Title: Whole-cell proteome of wild-type human HEK293 cells (rows 1–464 of 4176)

Wild-type HEK293 cells, a human embryonic kidney-derived line, were lysed with detergent and nuclease, and total protein was measured by label-free data-independent acquisition. These cells served as the reference for HEMK1 knockout lines. HEMK1 is a glutamine methyltransferase that modifies the GGQ motif of the release factors that end protein synthesis in mitochondria.

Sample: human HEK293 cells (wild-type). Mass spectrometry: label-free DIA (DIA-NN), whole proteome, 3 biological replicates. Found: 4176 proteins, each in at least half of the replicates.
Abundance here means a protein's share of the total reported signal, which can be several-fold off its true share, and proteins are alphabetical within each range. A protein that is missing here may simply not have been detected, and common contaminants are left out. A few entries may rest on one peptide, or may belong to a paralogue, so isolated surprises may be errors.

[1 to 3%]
Symbol,Protein
EEF1A1,Elongation factor 1-alpha 1
HNRNPA1,Heterogeneous nuclear ribonucleoprotein A1
MIF,Macrophage migration inhibitory factor
RPS21,Small ribosomal subunit protein eS21
TPI1,Triosephosphate isomerase

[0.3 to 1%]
Gene,Protein name
ACTB,"Actin, cytoplasmic 1"
CKB,Creatine kinase B-type
EEF2,Elongation factor 2
FAU,Ubiquitin-like FUBI-ribosomal protein eS30 fusion protein
FKBP1A,Peptidyl-prolyl cis-trans isomerase FKBP1A
GANAB,Neutral alpha-glucosidase AB
GAPDH,Glyceraldehyde-3-phosphate dehydrogenase
H4C1,Histone H4
HNRNPA2B1,Heterogeneous nuclear ribonucleoproteins A2/B1
HNRNPM,Heterogeneous nuclear ribonucleoprotein M
HNRNPU,Heterogeneous nuclear ribonucleoprotein U
HSP90AB1,Heat shock protein HSP 90-beta
HSPA8,Heat shock cognate 71 kDa protein
HSPB1,Heat shock protein beta-1
HSPD1,"60 kDa heat shock protein, mitochondrial"
HSPE1,"10 kDa heat shock protein, mitochondrial"
KHSRP,Far upstream element-binding protein 2
KPNB1,Importin subunit beta-1
KRT8,"Keratin, type II cytoskeletal 8"
LDHA,L-lactate dehydrogenase A chain
LMNB1,Lamin-B1
MDH1,"Malate dehydrogenase, cytoplasmic"
NME1,Nucleoside diphosphate kinase A
PDIA3,Protein disulfide-isomerase A3
PFN1,Profilin-1
PHGDH,D-3-phosphoglycerate dehydrogenase
PPA1,Inorganic pyrophosphatase
PRDX4,Peroxiredoxin-4
PRDX6,Peroxiredoxin-6
RANBP1,Ran-specific GTPase-activating protein
RPL15,Large ribosomal subunit protein eL15
RPL22,Large ribosomal subunit protein eL22
RPL27A,Large ribosomal subunit protein uL15
RPL6,Large ribosomal subunit protein eL6
RPL7A,Large ribosomal subunit protein eL8
RPS25,Small ribosomal subunit protein eS25
RPSA,Small ribosomal subunit protein uS2
SLIRP,"SRA stem-loop-interacting RNA-binding protein, mitochondrial"
SRSF3,Serine/arginine-rich splicing factor 3
STMN1,Stathmin
TBCA,Tubulin-specific chaperone A
TMEM109,Voltage-gated monoatomic cation channel TMEM109
TUBB4B,Tubulin beta-4B chain
UBA52,Ubiquitin-ribosomal protein eL40 fusion protein
YWHAZ,14-3-3 protein zeta/delta

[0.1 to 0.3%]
Symbol,Protein
AHCY,Adenosylhomocysteinase
AK2,"Adenylate kinase 2, mitochondrial"
ALDOA,Fructose-bisphosphate aldolase A
ALYREF,THO complex subunit 4
ANXA2P2,Putative annexin A2-like protein
ATIC,Bifunctional purine biosynthesis protein ATIC
ATP1A1,Sodium/potassium-transporting ATPase subunit alpha-1
ATP5F1B,"ATP synthase F(1) complex subunit beta, mitochondrial"
ATP5PD,"ATP synthase peripheral stalk subunit d, mitochondrial"
BOLA2,BolA-like protein 2
BSG,Basigin
CCDC124,Coiled-coil domain-containing protein 124
CCT3,T-complex protein 1 subunit gamma
CCT8,T-complex protein 1 subunit theta
CLTCL1,Clathrin heavy chain 2
COX5A,"Cytochrome c oxidase subunit 5A, mitochondrial"
CSDE1,Cold shock domain-containing protein E1
CSTF2,Cleavage stimulation factor subunit 2
CTPS1,CTP synthase 1
DHX9,ATP-dependent RNA helicase A
DNAJB1,DnaJ homolog subfamily B member 1
EEF1B2,Elongation factor 1-beta
EEF1D,Elongation factor 1-delta
EEF1G,Elongation factor 1-gamma
EIF2S1,Eukaryotic translation initiation factor 2 subunit 1
EIF3I,Eukaryotic translation initiation factor 3 subunit I
EIF4B,Eukaryotic translation initiation factor 4B
EIF6,Eukaryotic translation initiation factor 6
ELAVL1,ELAV-like protein 1
EMD,Emerin
ENO1,Alpha-enolase
ERCC1,DNA excision repair protein ERCC-1
EZR,Ezrin
FBL,rRNA 2'-O-methyltransferase fibrillarin
FKBP4,Peptidyl-prolyl cis-trans isomerase FKBP4
FLNA,Filamin-A
FSCN1,Fascin
FUBP1,Far upstream element-binding protein 1
FUBP3,Far upstream element-binding protein 3
GRPEL1,"GrpE protein homolog 1, mitochondrial"
GRSF1,G-rich sequence factor 1
H1-4,Histone H1.4
H3C1,Histone H3.1
HNRNPD,Heterogeneous nuclear ribonucleoprotein D0
HNRNPK,Heterogeneous nuclear ribonucleoprotein K
HNRNPL,Heterogeneous nuclear ribonucleoprotein L
HNRNPR,Heterogeneous nuclear ribonucleoprotein R
HSP90AA1,Heat shock protein HSP 90-alpha
HSP90B1,Endoplasmin
HSPA1A,Heat shock 70 kDa protein 1A
HSPA4L,Heat shock 70 kDa protein 4L
HSPA5,Endoplasmic reticulum chaperone BiP
HSPA9,"Stress-70 protein, mitochondrial"
JPT2,Jupiter microtubule associated homolog 2
KRT18,"Keratin, type I cytoskeletal 18"
LMAN2,Vesicular integral-membrane protein VIP36
LMNA,Prelamin-A/C
MACROH2A1,Core histone macro-H2A.1
MATR3,Matrin-3
MYH9,Myosin-9
MYL12B,Myosin regulatory light chain 12B
NASP,Nuclear autoantigenic sperm protein
NSFL1C,NSFL1 cofactor p47
NUDC,Nuclear migration protein nudC
OTUB1,Ubiquitin thioesterase OTUB1
PABPN1,Polyadenylate-binding protein 2
PAICS,Bifunctional phosphoribosylaminoimidazole carboxylase/phosphoribosylaminoimidazole succinocarboxamide synthetase
PCNA,Proliferating cell nuclear antigen
PDLIM1,PDZ and LIM domain protein 1
PFDN1,Prefoldin subunit 1
PFN2,Profilin-2
PGAM2,Phosphoglycerate mutase 2
PGK1,Phosphoglycerate kinase 1
PLEC,Plectin
PPIA,Peptidyl-prolyl cis-trans isomerase A
PPP2R1A,Serine/threonine-protein phosphatase 2A 65 kDa regulatory subunit A alpha isoform
PRDX1,Peroxiredoxin-1
PRKCSH,Glucosidase 2 subunit beta
PSMB6,Proteasome subunit beta type-6
PTMS,Parathymosin
RAB28,Ras-related protein Rab-28
RBM14,RNA-binding protein 14
RNH1,Ribonuclease inhibitor
RPL12,Large ribosomal subunit protein uL11
RPL13,Large ribosomal subunit protein eL13
RPL14,Large ribosomal subunit protein eL14
RPL17,Large ribosomal subunit protein uL22
RPL18,Large ribosomal subunit protein eL18
RPL19,Large ribosomal subunit protein eL19
RPL24,Large ribosomal subunit protein eL24
RPL36,Large ribosomal subunit protein eL36
RPL36A,Large ribosomal subunit protein eL42
RPL4,Large ribosomal subunit protein uL4
RPL8,Large ribosomal subunit protein uL2
RPLP2,Large ribosomal subunit protein P2
RPS12,Small ribosomal subunit protein eS12
RPS14,Small ribosomal subunit protein uS11
RPS16,Small ribosomal subunit protein uS9
RPS2,Small ribosomal subunit protein uS5
RPS28,Small ribosomal subunit protein eS28
RPS3A,Small ribosomal subunit protein eS1
SAFB,Scaffold attachment factor B1
SARNP,SAP domain-containing ribonucleoprotein
SEC16A,Protein transport protein Sec16A
SET,Protein SET
SF1,Splicing factor 1
SFPQ,"Splicing factor, proline- and glutamine-rich"
SGTA,Small glutamine-rich tetratricopeptide repeat-containing protein alpha
SH3BGRL3,SH3 domain-binding glutamic acid-rich-like protein 3
SH3GL1,Endophilin-A2
SND1,Staphylococcal nuclease domain-containing protein 1
SNRPD2,Small nuclear ribonucleoprotein Sm D2
SNRPD3,Small nuclear ribonucleoprotein Sm D3
SRM,Spermidine synthase
SRRM2,Serine/arginine repetitive matrix protein 2
SRSF1,Serine/arginine-rich splicing factor 1
SRSF6,Serine/arginine-rich splicing factor 6
STIP1,Stress-induced-phosphoprotein 1
STUB1,E3 ubiquitin-protein ligase CHIP
SUGT1,Protein SGT1 homolog
SUMO3,Small ubiquitin-related modifier 3
TAGLN2,Transgelin-2
TFRC,Transferrin receptor protein 1
TMX1,Thioredoxin-related transmembrane protein 1
TRIM28,Transcription intermediary factor 1-beta
TUBAL3,Tubulin alpha chain-like 3
TUBB,Tubulin beta chain
UBE2M,NEDD8-conjugating enzyme Ubc12
UPF1,Regulator of nonsense transcripts 1
VAT1,Synaptic vesicle membrane protein VAT-1 homolog
VCL,Vinculin
VIM,Vimentin
WDR1,WD repeat-containing protein 1
XRCC5,X-ray repair cross-complementing protein 5
XRCC6,X-ray repair cross-complementing protein 6

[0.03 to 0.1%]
Gene,Description
AAMP,Angio-associated migratory cell protein
ABCF1,ATP-binding cassette sub-family F member 1
ABI1,Abl interactor 1
ACIN1,Apoptotic chromatin condensation inducer in the nucleus
ACLY,ATP-citrate synthase
ACOT9,"Acyl-coenzyme A thioesterase 9, mitochondrial"
ACTR1B,Beta-centractin
ADD1,Alpha-adducin
AHNAK,Neuroblast differentiation-associated protein AHNAK
AIMP1,Aminoacyl tRNA synthase complex-interacting multifunctional protein 1
AIP,AH receptor-interacting protein
AKAP12,A-kinase anchor protein 12
AMPD2,AMP deaminase 2
ANXA1,Annexin A1
ANXA5,Annexin A5
APEH,Acylamino-acid-releasing enzyme
APEX1,DNA repair nuclease/redox regulator APEX1
API5,Apoptosis inhibitor 5
ARHGEF12,Rho guanine nucleotide exchange factor 12
BAG2,BAG family molecular chaperone regulator 2
BAG3,BAG family molecular chaperone regulator 3
CACYBP,Calcyclin-binding protein
CALR,Calreticulin
CANX,Calnexin
CAP1,Adenylyl cyclase-associated protein 1
CAPN1,Calpain-1 catalytic subunit
CAPZB,F-actin-capping protein subunit beta
CAST,Calpastatin
CCDC43,Coiled-coil domain-containing protein 43
CCDC50,Coiled-coil domain-containing protein 50
CCT5,T-complex protein 1 subunit epsilon
CCT7,T-complex protein 1 subunit eta
CD2AP,CD2-associated protein
CD2BP2,CD2 antigen cytoplasmic tail-binding protein 2
CDC37,Hsp90 co-chaperone Cdc37
CDC42,Cell division control protein 42 homolog
CDC5L,Cell division cycle 5-like protein
CDC73,Parafibromin
CENPV,Centromere protein V
CHMP4B,Charged multivesicular body protein 4b
CIAPIN1,Anamorsin
CKAP4,Cytoskeleton-associated protein 4
CLIC1,Chloride intracellular channel protein 1
CLNS1A,Methylosome subunit pICln
CLTB,Clathrin light chain B
CNDP2,Cytosolic non-specific dipeptidase
CNPY2,Protein canopy homolog 2
COPA,Coatomer subunit alpha
COPB2,Coatomer subunit beta'
COX5B,"Cytochrome c oxidase subunit 5B, mitochondrial"
CS,"Citrate synthase, mitochondrial"
CSE1L,Exportin-2
CSNK1E,Casein kinase I isoform epsilon
CTNNA2,Catenin alpha-2
CTNND1,Catenin delta-1
CTSZ,Cathepsin Z
CTTN,Src substrate cortactin
DBNL,Drebrin-like protein
DCTN2,Dynactin subunit 2
DDOST,Dolichyl-diphosphooligosaccharide--protein glycosyltransferase 48 kDa subunit
DDRGK1,DDRGK domain-containing protein 1
DDX17,Probable ATP-dependent RNA helicase DDX17
DDX21,Nucleolar RNA helicase 2
DDX42,ATP-dependent RNA helicase DDX42
DNASE2,Deoxyribonuclease-2-alpha
DSP,Desmoplakin
EIF3C,Eukaryotic translation initiation factor 3 subunit C
EIF4G1,Eukaryotic translation initiation factor 4 gamma 1
EIF5,Eukaryotic translation initiation factor 5
EIF5A,Eukaryotic translation initiation factor 5A-1
EPRS1,Bifunctional glutamate/proline--tRNA ligase
ESYT1,Extended synaptotagmin-1
ETFB,Electron transfer flavoprotein subunit beta
FASN,Fatty acid synthase
FKBP2,Peptidyl-prolyl cis-trans isomerase FKBP2
FLNB,Filamin-B
FUS,RNA-binding protein FUS
G3BP1,Ras GTPase-activating protein-binding protein 1
GART,Trifunctional purine biosynthetic protein adenosine-3
GCN1,Stalled ribosome sensor GCN1
GDI2,Rab GDP dissociation inhibitor beta
GLO1,Lactoylglutathione lyase
GNB1,Guanine nucleotide-binding protein G(I)/G(S)/G(T) subunit beta-1
GNS,N-acetylglucosamine-6-sulfatase
GOT1,"Aspartate aminotransferase, cytoplasmic"
GRB2,Growth factor receptor-bound protein 2
GSR,"Glutathione reductase, mitochondrial"
GSTO1,Glutathione S-transferase omega-1
GSTP1,Glutathione S-transferase P
HCFC1,Host cell factor 1
HINT1,Adenosine 5'-monophosphoramidase HINT1
HMGB1,High mobility group protein B1
HMGCS1,"Hydroxymethylglutaryl-CoA synthase, cytoplasmic"
HNRNPA3,Heterogeneous nuclear ribonucleoprotein A3
HSPB8,Heat shock protein beta-8
IGBP1,Immunoglobulin-binding protein 1
IMPDH2,Inosine-5'-monophosphate dehydrogenase 2
IPO7,Importin-7
KHDRBS1,"KH domain-containing, RNA-binding, signal transduction-associated protein 1"
KIF5B,Kinesin-1 heavy chain
KLC2,Kinesin light chain 2
KPNA2,Importin subunit alpha-1
KRT19,"Keratin, type I cytoskeletal 19"
KRT7,"Keratin, type II cytoskeletal 7"
LDHB,L-lactate dehydrogenase B chain
LMNB2,Lamin-B2
LRRC47,Leucine-rich repeat-containing protein 47
LRRC59,Leucine-rich repeat-containing protein 59
LSM3,U6 snRNA-associated Sm-like protein LSm3
LTA4H,Leukotriene A-4 hydrolase
MACROD1,ADP-ribose glycohydrolase MACROD1
MAP4,Microtubule-associated protein 4
MAPRE1,Microtubule-associated protein RP/EB family member 1
MCM2,DNA replication licensing factor MCM2
MCM3,DNA replication licensing factor MCM3
MCM4,DNA replication licensing factor MCM4
MCM5,DNA replication licensing factor MCM5
MCM6,DNA replication licensing factor MCM6
MCM7,DNA replication licensing factor MCM7
MCMBP,Mini-chromosome maintenance complex-binding protein
MDH2,"Malate dehydrogenase, mitochondrial"
MLF2,Myeloid leukemia factor 2
MRPL19,Large ribosomal subunit protein bL19m
MRPL47,Large ribosomal subunit protein uL29m
MRPL52,Large ribosomal subunit protein mL52
MTA2,Metastasis-associated protein MTA2
MYG1,MYG1 exonuclease
MYL6,Myosin light polypeptide 6
NAMPT,Nicotinamide phosphoribosyltransferase
NAP1L1,Nucleosome assembly protein 1-like 1
NARS1,"Asparagine--tRNA ligase, cytoplasmic"
NCL,Nucleolin
NDRG1,Protein NDRG1
NHERF1,Na(+)/H(+) exchange regulatory cofactor NHE-RF1
NONO,Non-POU domain-containing octamer-binding protein
NPM1,Nucleophosmin
NSUN2,RNA cytosine C(5)-methyltransferase NSUN2
NUDCD2,NudC domain-containing protein 2
NUMA1,Nuclear mitotic apparatus protein 1
NUP107,Nuclear pore complex protein Nup107
OCIAD1,OCIA domain-containing protein 1
P4HB,Protein disulfide-isomerase
PABPC1,Polyadenylate-binding protein 1
PAK2,Serine/threonine-protein kinase PAK 2
PALLD,Palladin
PARK7,Parkinson disease protein 7
PARP1,Poly [ADP-ribose] polymerase 1
PCBD1,Pterin-4-alpha-carbinolamine dehydratase
PCBP1,Poly(rC)-binding protein 1
PCNP,PEST proteolytic signal-containing nuclear protein
PDIA4,Protein disulfide-isomerase A4
PGAM5,"Serine/threonine-protein phosphatase PGAM5, mitochondrial"
PGP,Glycerol-3-phosphate phosphatase
PHB1,Prohibitin 1
PHPT1,14 kDa phosphohistidine phosphatase
PLIN3,Perilipin-3
PLP2,Proteolipid protein 2
PMPCB,Mitochondrial-processing peptidase subunit beta
PNPT1,"Polyribonucleotide nucleotidyltransferase 1, mitochondrial"
POLDIP3,Polymerase delta-interacting protein 3
POLR1C,DNA-directed RNA polymerases I and III subunit RPAC1
POLR1D,DNA-directed RNA polymerases I and III subunit RPAC2
POTEF,POTE ankyrin domain family member F
PPA2,"Inorganic pyrophosphatase 2, mitochondrial"
PPIB,Peptidyl-prolyl cis-trans isomerase B
PPP1R12A,Protein phosphatase 1 regulatory subunit 12A
PPP6C,Serine/threonine-protein phosphatase 6 catalytic subunit
PRAF2,PRA1 family protein 2
PRKDC,DNA-dependent protein kinase catalytic subunit
PRPF38A,Pre-mRNA-splicing factor 38A
PRRC2A,Protein PRRC2A
PSMA5,Proteasome subunit alpha type-5
PSMC4,26S proteasome regulatory subunit 6B
PSMD1,26S proteasome non-ATPase regulatory subunit 1
PSMD4,26S proteasome non-ATPase regulatory subunit 4
PSME3IP1,PSME3-interacting protein
PTGES3,Prostaglandin E synthase 3
PWP1,Periodic tryptophan protein 1 homolog
RAB35,Ras-related protein Rab-35
RABL6,Rab-like protein 6
RAN,GTP-binding nuclear protein Ran
RANBP3,Ran-binding protein 3
RANGAP1,Ran GTPase-activating protein 1
RBBP4,Histone-binding protein RBBP4
RCC2,Protein RCC2
RCN1,Reticulocalbin-1
RNASEH2A,Ribonuclease H2 subunit A
RPL10,Large ribosomal subunit protein uL16
RPL13A,Large ribosomal subunit protein uL13
RPL23,Large ribosomal subunit protein uL14
RPL23A,Large ribosomal subunit protein uL23
RPL26,Large ribosomal subunit protein uL24
RPL27,Large ribosomal subunit protein eL27
RPL29,Large ribosomal subunit protein eL29
RPL30,Large ribosomal subunit protein eL30
RPL31,Large ribosomal subunit protein eL31
RPL37A,Large ribosomal subunit protein eL43
RPL38,Large ribosomal subunit protein eL38
RPL7,Large ribosomal subunit protein uL30
RPS17,Small ribosomal subunit protein eS17
RPS18,Small ribosomal subunit protein uS13
RPS19,Small ribosomal subunit protein eS19
RPS3,Small ribosomal subunit protein uS3
RPS5,Small ribosomal subunit protein uS7
RPS6,Small ribosomal subunit protein eS6
RPS6KA3,Ribosomal protein S6 kinase alpha-3
RPS7,Small ribosomal subunit protein eS7
RPS8,Small ribosomal subunit protein eS8
RPS9,Small ribosomal subunit protein uS4
RRP1B,Ribosomal RNA processing protein 1 homolog B
RSL1D1,Ribosomal L1 domain-containing protein 1
RUVBL1,RuvB-like 1
RUVBL2,RuvB-like 2
SART1,U4/U6.U5 tri-snRNP-associated protein 1
SCRIB,Protein scribble homolog
SDHB,"Succinate dehydrogenase [ubiquinone] iron-sulfur subunit, mitochondrial"
SEC61B,Protein transport protein Sec61 subunit beta
SF3B6,Splicing factor 3B subunit 6
SH3GLB2,Endophilin-B2
SHMT2,"Serine hydroxymethyltransferase, mitochondrial"
SLC1A5,Neutral amino acid transporter B(0)
SLC25A3,Solute carrier family 25 member 3
SMC1A,Structural maintenance of chromosomes protein 1A
SMNDC1,Survival of motor neuron-related-splicing factor 30
SNRNP200,U5 small nuclear ribonucleoprotein 200 kDa helicase
SNRPF,Small nuclear ribonucleoprotein F
SNW1,SNW domain-containing protein 1
SOD1,Superoxide dismutase [Cu-Zn]
SPEN,Msx2-interacting protein
SPTBN1,"Spectrin beta chain, non-erythrocytic 1"
SRPRB,Signal recognition particle receptor subunit beta
SRSF7,Serine/arginine-rich splicing factor 7
ST13,Hsc70-interacting protein
STRAP,Serine-threonine kinase receptor-associated protein
SUB1,Activated RNA polymerase II transcriptional coactivator p15
SUMO1,Small ubiquitin-related modifier 1
TALDO1,Transaldolase
TCOF1,Treacle protein
TFAM,"Transcription factor A, mitochondrial"
THRAP3,Thyroid hormone receptor-associated protein 3
TKT,Transketolase
TLN1,Talin-1
TMPO,"Lamina-associated polypeptide 2, isoform alpha"
TOMM34,Mitochondrial import receptor subunit TOM34
TOP2A,DNA topoisomerase 2-alpha
TPM3,Tropomyosin alpha-3 chain
TTC1,Tetratricopeptide repeat protein 1
TUBB3,Tubulin beta-3 chain
TUBG1,Tubulin gamma-1 chain
TUFM,"Elongation factor Tu, mitochondrial"
TWF1,Twinfilin-1
TXN,Thioredoxin
TXNDC5,Thioredoxin domain-containing protein 5
UBA1,Ubiquitin-like modifier-activating enzyme 1
UBE2I,SUMO-conjugating enzyme UBC9
UBE2N,Ubiquitin-conjugating enzyme E2 N
UBQLN4,Ubiquilin-4
UBXN1,UBX domain-containing protein 1
UCHL1,Ubiquitin carboxyl-terminal hydrolase isozyme L1
UQCRC1,"Cytochrome b-c1 complex subunit 1, mitochondrial"
UQCRFS1,"Cytochrome b-c1 complex subunit Rieske, mitochondrial"
USP39,Ubiquitin carboxyl-terminal hydrolase 39
USP5,Ubiquitin carboxyl-terminal hydrolase 5
VARS1,Valine--tRNA ligase
VCP,Transitional endoplasmic reticulum ATPase
VDAC2,Non-selective voltage-gated ion channel VDAC2
VPS4A,Vacuolar protein sorting-associated protein 4A
WARS1,"Tryptophan--tRNA ligase, cytoplasmic"
WDR70,WD repeat-containing protein 70
WDR77,Methylosome protein WDR77
WNK1,Serine/threonine-protein kinase WNK1
YAP1,Transcriptional coactivator YAP1
YWHAE,14-3-3 protein epsilon
YWHAG,14-3-3 protein gamma
YWHAQ,14-3-3 protein theta
ZC3H11A,Zinc finger CCCH domain-containing protein 11A
ZC3HAV1,Zinc finger CCCH-type antiviral protein 1
ZNF326,DBIRD complex subunit ZNF326
ZRANB2,Zinc finger Ran-binding domain-containing protein 2

The most abundant rows are typical of a proliferating cultured cell line. They include translation elongation factors EEF1A1 and EEF2, many ribosomal proteins, glycolytic enzymes such as TPI1, GAPDH and LDHA, cytoskeletal actin and tubulins, and hnRNP proteins.